## BT_0690, Two-component system response regulator, Bacteroides thetaiotaomicron

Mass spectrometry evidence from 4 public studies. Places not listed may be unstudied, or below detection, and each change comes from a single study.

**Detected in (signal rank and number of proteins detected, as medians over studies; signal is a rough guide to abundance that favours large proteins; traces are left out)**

* cultured cells (Bacteroides thetaiotaomicron with Agathobacter rectalis)	rank 1400 of 2000 (1 study)
* cultured cells	rank 1400 of 2100 (2 studies, 1300 to 1500)

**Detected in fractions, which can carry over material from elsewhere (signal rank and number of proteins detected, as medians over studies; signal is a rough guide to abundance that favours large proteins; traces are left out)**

* cultured cells, membranes	rank 580 of 3200 (1 study)

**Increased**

* Bacteroides thetaiotaomicron VPI-5482 cultures in minimal medium; soy protein vs glucose as sole carbon source: 2.4-fold (n=3)